== Vibrio parahaemolyticus acyl carrier protein (acpP) [NZ_MQUE01000017.1_prot_WP_004406112.1_13] ==

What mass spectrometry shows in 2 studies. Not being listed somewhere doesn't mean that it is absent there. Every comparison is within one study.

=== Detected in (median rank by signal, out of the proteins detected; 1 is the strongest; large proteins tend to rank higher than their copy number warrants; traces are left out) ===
• biofilm; rank 59 of 1600 (1 study)
• cultured cells; rank 93 of 2200 (1 study)

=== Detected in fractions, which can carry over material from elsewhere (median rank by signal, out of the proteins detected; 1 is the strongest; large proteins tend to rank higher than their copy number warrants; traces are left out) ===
• cultured cells, culture medium; rank 220 of 1200 (1 study)